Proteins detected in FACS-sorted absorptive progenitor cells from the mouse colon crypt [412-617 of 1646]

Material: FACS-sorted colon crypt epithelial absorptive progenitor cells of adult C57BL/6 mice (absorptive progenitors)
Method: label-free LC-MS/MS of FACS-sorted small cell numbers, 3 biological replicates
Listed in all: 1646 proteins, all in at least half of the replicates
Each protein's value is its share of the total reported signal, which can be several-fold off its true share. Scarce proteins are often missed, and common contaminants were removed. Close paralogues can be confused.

| gene | accession | description | share (%) |
| --- | --- | --- | --- |
| Rpl19 | P84099 | Large ribosomal subunit protein eL19 | 0.031 |
| Acaa1a/Acaa1b | Q921H8 | 3-ketoacyl-CoA thiolase A, peroxisomal | 0.03 |
| NLTP_MOUSE | NLTP_MOUSE | Non-specific lipid-transfer protein | 0.03 |
| Vdac3 | Q60931 | Non-selective voltage-gated ion channel VDAC3 | 0.03 |
| Cox7a2 | P48771 | Cytochrome c oxidase subunit 7A2, mitochondrial | 0.03 |
| Bdh1 | Q80XN0 | D-beta-hydroxybutyrate dehydrogenase, mitochondrial | 0.03 |
| Rab14 | Q91V41 | Ras-related protein Rab-14 | 0.03 |
| Mki67 | E9PVX6 | Proliferation marker protein Ki-67 | 0.03 |
| Cldn3 | Q9Z0G9 | Claudin-3 | 0.03 |
| Cdh1 | P09803 | Cadherin-1 | 0.03 |
| Ociad2 | Q9D8W7 | OCIA domain-containing protein 2 | 0.03 |
| Sri | Q6P069 | Sorcin | 0.03 |
| B4galnt2 | Q09199 | Beta-1,4 N-acetylgalactosaminyltransferase 2 | 0.03 |
| Ivd | Q9JHI5 | Isovaleryl-CoA dehydrogenase, mitochondrial | 0.029 |
| Tpr | F6ZDS4 | Nucleoprotein TPR | 0.029 |
| Rpl27a | P14115 | Large ribosomal subunit protein uL15 | 0.029 |
| Lbr | Q3U9G9 | Delta(14)-sterol reductase LBR | 0.029 |
| Lonp1 | Q8CGK3 | Lon protease homolog, mitochondrial | 0.029 |
| Myo1a | O88329 | Unconventional myosin-Ia | 0.029 |
| Acsm3 | Q3UNX5 | Acyl-coenzyme A synthetase ACSM3, mitochondrial | 0.029 |
| Anxa11 | P97384 | Annexin A11 | 0.029 |
| Grpel1 | Q99LP6 | GrpE protein homolog 1, mitochondrial | 0.029 |
| Ugp2 | Q91ZJ5 | UTP--glucose-1-phosphate uridylyltransferase | 0.028 |
| Rps23 | P62267 | Small ribosomal subunit protein uS12 | 0.028 |
| Ndufa7 | Q9Z1P6 | NADH dehydrogenase [ubiquinone] 1 alpha subcomplex subunit 7 | 0.028 |
| Sf3a1 | Q8K4Z5 | Splicing factor 3A subunit 1 | 0.028 |
| Rpl22 | P67984 | Large ribosomal subunit protein eL22 | 0.028 |
| Cbx3 | P23198 | Chromobox protein homolog 3 | 0.027 |
| Bcap31 | Q61335 | B-cell receptor-associated protein 31 | 0.027 |
| Rpl13a | P19253 | Large ribosomal subunit protein uL13 | 0.027 |
| Vapa | Q9WV55 | Vesicle-associated membrane protein-associated protein A | 0.027 |
| Chdh | Q8BJ64 | Choline dehydrogenase, mitochondrial | 0.027 |
| Prdx5 | P99029 | Peroxiredoxin-5, mitochondrial | 0.027 |
| Psmd2 | Q8VDM4 | 26S proteasome non-ATPase regulatory subunit 2 | 0.027 |
| G3bp1 | P97855 | Ras GTPase-activating protein-binding protein 1 | 0.027 |
| Nolc1 | E9Q5C9 | Nucleolar and coiled-body phosphoprotein 1 | 0.027 |
| Lrpprc | Q6PB66 | Leucine-rich PPR motif-containing protein, mitochondrial | 0.027 |
| Rps10 | P63325 | Small ribosomal subunit protein eS10 | 0.026 |
| Rbm3 | O89086 | RNA-binding protein 3 | 0.026 |
| Pgls | Q9CQ60 | 6-phosphogluconolactonase | 0.026 |
| Shmt1 | P50431 | Serine hydroxymethyltransferase, cytosolic | 0.026 |
| Cse1l | Q9ERK4 | Exportin-2 | 0.026 |
| Myo1d | Q5SYD0 | Unconventional myosin-Id | 0.026 |
| Rps17 | P63276 | Small ribosomal subunit protein eS17 | 0.026 |
| Atp5if1 | O35143 | ATPase inhibitor, mitochondrial | 0.026 |
| Myl12b | Q3THE2 | Myosin regulatory light chain 12B | 0.026 |
| Clic1 | Q9Z1Q5 | Chloride intracellular channel protein 1 | 0.026 |
| Pc | Q05920 | Pyruvate carboxylase, mitochondrial | 0.025 |
| Aldh18a1 | Q9Z110 | Delta-1-pyrroline-5-carboxylate synthase | 0.025 |
| Kars1 | Q99MN1 | Lysine--tRNA ligase | 0.025 |
| Elavl1 | P70372 | ELAV-like protein 1 | 0.025 |
| Tra2b | P62996 | Transformer-2 protein homolog beta | 0.025 |
| Snrpd1 | P62315 | Small nuclear ribonucleoprotein Sm D1 | 0.025 |
| Cyb5r3 | Q9DCN2 | NADH-cytochrome b5 reductase 3 | 0.025 |
| Pdcd6ip | Q9WU78 | Programmed cell death 6-interacting protein | 0.025 |
| Rab6a/Rab6b | P35279 | Ras-related protein Rab-6A | 0.025 |
| Ddost | O54734 | Dolichyl-diphosphooligosaccharide--protein glycosyltransferase 48 kDa subunit | 0.025 |
| Bpnt1 | Q9Z0S1 | 3'(2'),5'-bisphosphate nucleotidase 1 | 0.025 |
| Ndufb10 | Q9DCS9 | NADH dehydrogenase [ubiquinone] 1 beta subcomplex subunit 10 | 0.025 |
| Srsf6 | Q3TWW8 | Serine/arginine-rich splicing factor 6 | 0.024 |
| Cat | P24270 | Catalase | 0.024 |
| Plcb3 | P51432 | 1-phosphatidylinositol 4,5-bisphosphate phosphodiesterase beta-3 | 0.024 |
| ACOC_MOUSE | ACOC_MOUSE | Cytoplasmic aconitate hydratase | 0.024 |
| Syncrip | Q7TMK9 | Heterogeneous nuclear ribonucleoprotein Q | 0.024 |
| Arf4 | P61750 | ADP-ribosylation factor 4 | 0.024 |
| Fau | P62862 | Ubiquitin-like FUBI-ribosomal protein eS30 fusion protein | 0.024 |
| Myo6 | Q64331 | Unconventional myosin-VI | 0.024 |
| Dstn | Q9R0P5 | Destrin | 0.024 |
| Akr1b8 | P45377 | Aldose reductase-related protein 2 | 0.024 |
| Gpx2 | Q9JHC0 | Glutathione peroxidase 2 | 0.024 |
| Ndufa10 | Q99LC3 | NADH dehydrogenase [ubiquinone] 1 alpha subcomplex subunit 10, mitochondrial | 0.024 |
| Rps21 | Q9CQR2 | Small ribosomal subunit protein eS21 | 0.024 |
| Itgb4 | A2A863 | Integrin beta-4 | 0.023 |
| Ces2e | Q8BK48 | Pyrethroid hydrolase Ces2e | 0.023 |
| Otc | P11725 | Ornithine transcarbamylase, mitochondrial | 0.023 |
| Uggt1 | Q6P5E4 | UDP-glucose:glycoprotein glucosyltransferase 1 | 0.023 |
| Rtcb | Q99LF4 | RNA-splicing ligase RtcB homolog | 0.023 |
| Oxct1 | Q9D0K2 | Succinyl-CoA:3-ketoacid coenzyme A transferase 1, mitochondrial | 0.023 |
| Rps5 | P97461 | Small ribosomal subunit protein uS7 | 0.023 |
| Ube2n | P61089 | Ubiquitin-conjugating enzyme E2 N | 0.023 |
| Mydgf | Q9CPT4 | Myeloid-derived growth factor | 0.023 |
| Atp2a2 | O55143 | Sarcoplasmic/endoplasmic reticulum calcium ATPase 2 | 0.023 |
| Rab7a | P51150 | Ras-related protein Rab-7a | 0.023 |
| Hk1 | P17710 | Hexokinase-1 | 0.023 |
| Dsg2 | O55111 | Desmoglein-2 | 0.023 |
| S100a10 | P08207 | Protein S100-A10 | 0.023 |
| Rps12 | P63323 | Small ribosomal subunit protein eS12 | 0.022 |
| Eif3a | P23116 | Eukaryotic translation initiation factor 3 subunit A | 0.022 |
| Rps26 | P62855 | Small ribosomal subunit protein eS26 | 0.022 |
| Matr3 | Q8K310 | Matrin-3 | 0.022 |
| Rps15a | P62245 | Small ribosomal subunit protein uS8 | 0.022 |
| Aldob | Q91Y97 | Fructose-bisphosphate aldolase B | 0.022 |
| Cdc42 | P60766 | Cell division control protein 42 homolog | 0.022 |
| Stmn1 | P54227 | Stathmin | 0.022 |
| Gne | Q91WG8 | Bifunctional UDP-N-acetylglucosamine 2-epimerase/N-acetylmannosamine kinase | 0.022 |
| Psma2 | P49722 | Proteasome subunit alpha type-2 | 0.022 |
| Arpc4 | P59999 | Actin-related protein 2/3 complex subunit 4 | 0.022 |
| Wars1 | P32921 | Tryptophan--tRNA ligase, cytoplasmic | 0.022 |
| Akr1b1 | P45376 | Aldo-keto reductase family 1 member B1 | 0.022 |
| Muc13 | P19467 | Mucin-13 | 0.022 |
| Esd | Q9R0P3 | S-formylglutathione hydrolase | 0.022 |
| Psmb6 | Q60692 | Proteasome subunit beta type-6 | 0.022 |
| Cct7 | P80313 | T-complex protein 1 subunit eta | 0.022 |
| Rbbp7 | Q60973 | Histone-binding protein RBBP7 | 0.022 |
| Sf3b1 | Q99NB9 | Splicing factor 3B subunit 1 | 0.022 |
| Sord | Q64442 | Sorbitol dehydrogenase | 0.022 |
| Hsd17b4 | P51660 | Peroxisomal multifunctional enzyme type 2 | 0.022 |
| Ndufb4 | Q9CQC7 | NADH dehydrogenase [ubiquinone] 1 beta subcomplex subunit 4 | 0.022 |
| Igkc | P01837 | Immunoglobulin kappa constant | 0.021 |
| Srrm2 | Q8BTI8 | Serine/arginine repetitive matrix protein 2 | 0.021 |
| Fbp2 | P70695 | Fructose-1,6-bisphosphatase isozyme 2 | 0.021 |
| Rab2a/Rab2b | P53994 | Ras-related protein Rab-2A | 0.021 |
| Ywhag | P61982 | 14-3-3 protein gamma | 0.021 |
| Cgn | P59242 | Cingulin | 0.021 |
| Sarnp | Q9D1J3 | SAP domain-containing ribonucleoprotein | 0.021 |
| Cth | Q8VCN5 | Cystathionine gamma-lyase | 0.021 |
| Hsd11b2 | P51661 | 11-beta-hydroxysteroid dehydrogenase type 2 | 0.021 |
| Kif5b | Q61768 | Kinesin-1 heavy chain | 0.021 |
| Eif4a3 | Q91VC3 | Eukaryotic initiation factor 4A-III | 0.021 |
| Tmt1b | Q9DD20 | Thiol S-methyltransferase TMT1B | 0.021 |
| Psma5 | Q9Z2U1 | Proteasome subunit alpha type-5 | 0.021 |
| Cmas | Q99KK2 | N-acylneuraminate cytidylyltransferase | 0.021 |
| Gale | Q8R059 | UDP-glucose 4-epimerase | 0.021 |
| Rps24 | P62849 | Small ribosomal subunit protein eS24 | 0.021 |
| Rps6ka1 | P18653 | Ribosomal protein S6 kinase alpha-1 | 0.021 |
| Caprin1 | Q60865 | Caprin-1 | 0.021 |
| Eif4h | Q9WUK2 | Eukaryotic translation initiation factor 4H | 0.021 |
| Pfkl | P12382 | ATP-dependent 6-phosphofructokinase, liver type | 0.02 |
| Hibch | Q8QZS1 | 3-hydroxyisobutyryl-CoA hydrolase, mitochondrial | 0.02 |
| Raly | Q64012 | RNA-binding protein Raly | 0.02 |
| Gatd3 | Q9D172 | Glutamine amidotransferase-like class 1 domain-containing protein 3, mitochondrial | 0.02 |
| Gsr | P47791 | Glutathione reductase, mitochondrial | 0.02 |
| Rpl30 | P62889 | Large ribosomal subunit protein eL30 | 0.02 |
| Copb2 | O55029 | Coatomer subunit beta' | 0.02 |
| Mptx1 | Q8R1M8 | Mucosal pentraxin | 0.02 |
| Pygb | Q8CI94 | Glycogen phosphorylase, brain form | 0.02 |
| Ndufs6 | P52503 | NADH dehydrogenase [ubiquinone] iron-sulfur protein 6, mitochondrial | 0.02 |
| Nt5c | Q9JM14 | 5'(3')-deoxyribonucleotidase, cytosolic type | 0.02 |
| Ndufv2 | Q9D6J6 | NADH dehydrogenase [ubiquinone] flavoprotein 2, mitochondrial | 0.02 |
| Rpl24 | Q8BP67 | Large ribosomal subunit protein eL24 | 0.02 |
| Hdgf | P51859 | Hepatoma-derived growth factor | 0.02 |
| Entpd5 | Q9WUZ9 | Ectonucleoside triphosphate diphosphohydrolase 5 | 0.019 |
| Ssb | P32067 | Lupus La protein homolog | 0.019 |
| Hao2 | Q9NYQ2 | 2-Hydroxyacid oxidase 2 | 0.019 |
| Copg1 | Q9QZE5 | Coatomer subunit gamma-1 | 0.019 |
| Dbt | P53395 | Lipoamide acyltransferase component of branched-chain alpha-keto acid dehydrogenase complex, mitochondrial | 0.019 |
| Serpinb6 | Q60854 | Serpin B6 | 0.019 |
| Erp44 | Q9D1Q6 | Endoplasmic reticulum resident protein 44 | 0.019 |
| Ddx17 | Q501J6 | Probable ATP-dependent RNA helicase DDX17 | 0.019 |
| Copb1 | Q9JIF7 | Coatomer subunit beta | 0.019 |
| Tmod3 | Q9JHJ0 | Tropomodulin-3 | 0.019 |
| Eif4g1 | Q6NZJ6 | Eukaryotic translation initiation factor 4 gamma 1 | 0.019 |
| PAIRB_MOUSE | PAIRB_MOUSE | Plasminogen activator inhibitor 1 RNA-binding protein | 0.019 |
| Park7 | Q99LX0 | Parkinson disease protein 7 homolog | 0.019 |
| G6pdx | Q00612 | Glucose-6-phosphate 1-dehydrogenase X | 0.019 |
| Plgrkt | Q9D3P8 | Plasminogen receptor (KT) | 0.019 |
| Ndufa2 | Q9CQ75 | NADH dehydrogenase [ubiquinone] 1 alpha subcomplex subunit 2 | 0.019 |
| Srsf2 | Q62093 | Serine/arginine-rich splicing factor 2 | 0.019 |
| Rab10/Rab13 | P61027 | Ras-related protein Rab-10 | 0.018 |
| Etfdh | Q921G7 | Electron transfer flavoprotein-ubiquinone oxidoreductase, mitochondrial | 0.018 |
| Gfus | P23591 | GDP-L-fucose synthase | 0.018 |
| Ndufv1 | Q91YT0 | NADH dehydrogenase [ubiquinone] flavoprotein 1, mitochondrial | 0.018 |
| Coro1b | Q9WUM3 | Coronin-1B | 0.018 |
| Sumo2 | P61957 | Small ubiquitin-related modifier 2 | 0.018 |
| Sult1d1 | Q3UZZ6 | Sulfotransferase 1 family member D1 | 0.018 |
| Tpt1 | P63028 | Translationally-controlled tumor protein | 0.018 |
| Slc16a1 | P53986 | Monocarboxylate transporter 1 | 0.018 |
| Cyp2c55 | Q9D816 | Cytochrome P450 2C55 | 0.018 |
| Psmc2 | P46471 | 26S proteasome regulatory subunit 7 | 0.018 |
| Mcm3 | P25206 | DNA replication licensing factor MCM3 | 0.018 |
| Sh3bgrl3 | Q91VW3 | SH3 domain-binding glutamic acid-rich-like protein 3 | 0.018 |
| Psmb5 | O55234 | Proteasome subunit beta type-5 | 0.018 |
| Eif2s3x | Q9Z0N1 | Eukaryotic translation initiation factor 2 subunit 3, X-linked | 0.018 |
| Capza2 | P47754 | F-actin-capping protein subunit alpha-2 | 0.018 |
| Pdia5 | Q921X9 | Protein disulfide-isomerase A5 | 0.018 |
| Mmut | P16332 | Methylmalonyl-CoA mutase, mitochondrial | 0.018 |
| Psmc4 | P54775 | 26S proteasome regulatory subunit 6B | 0.018 |
| Fam162a | Q9D6U8 | Protein FAM162A | 0.018 |
| Rpl38 | Q9JJI8 | Large ribosomal subunit protein eL38 | 0.018 |
| Ndufb8 | Q9D6J5 | NADH dehydrogenase [ubiquinone] 1 beta subcomplex subunit 8, mitochondrial | 0.017 |
| Prpf8 | Q99PV0 | Pre-mRNA-processing-splicing factor 8 | 0.017 |
| Adh5 | P28474 | Alcohol dehydrogenase class-3 | 0.017 |
| Eif3b | Q8JZQ9 | Eukaryotic translation initiation factor 3 subunit B | 0.017 |
| Mybbp1a | Q7TPV4 | Myb-binding protein 1A | 0.017 |
| Gpd2 | Q64521 | Glycerol-3-phosphate dehydrogenase, mitochondrial | 0.017 |
| Pcbp2 | Q61990 | Poly(rC)-binding protein 2 | 0.017 |
| Chgb | P16014 | Secretogranin-1 | 0.017 |
| Idh3g | P70404 | Isocitrate dehydrogenase [NAD] subunit gamma 1, mitochondrial | 0.017 |
| Hexb | P20060 | Beta-hexosaminidase subunit beta | 0.017 |
| Ddah1 | Q9CWS0 | N(G),N(G)-dimethylarginine dimethylaminohydrolase 1 | 0.017 |
| Dars1 | Q922B2 | Aspartate--tRNA ligase, cytoplasmic | 0.017 |
| Ndufv3 | Q8BK30 | NADH dehydrogenase [ubiquinone] flavoprotein 3, mitochondrial | 0.017 |
| Twf1 | Q91YR1 | Twinfilin-1 | 0.017 |
| Ruvbl2 | Q9WTM5 | RuvB-like 2 | 0.017 |
| Gnb2/Gnb4 | P62880 | Guanine nucleotide-binding protein G(I)/G(S)/G(T) subunit beta-2 | 0.017 |
| Pcna | P17918 | Proliferating cell nuclear antigen | 0.017 |
| Ndufc2 | Q9CQ54 | NADH dehydrogenase [ubiquinone] 1 subunit C2 | 0.017 |
| Prpf19 | Q99KP6 | Pre-mRNA-processing factor 19 | 0.017 |
| Nop56 | Q9D6Z1 | Nucleolar protein 56 | 0.016 |
| Tln1 | P26039 | Talin-1 | 0.016 |
| P01878 | P01878 | Ig alpha chain C region | 0.016 |
| Hint2 | Q9D0S9 | Adenosine 5'-monophosphoramidase HINT2 | 0.016 |
| Psma3 | O70435 | Proteasome subunit alpha type-3 | 0.016 |
| Txnrd1 | Q9JMH6 | Thioredoxin reductase 1, cytoplasmic | 0.016 |
| Pck2 | Q8BH04 | Phosphoenolpyruvate carboxykinase [GTP], mitochondrial | 0.016 |
| Mapre1 | Q61166 | Microtubule-associated protein RP/EB family member 1 | 0.016 |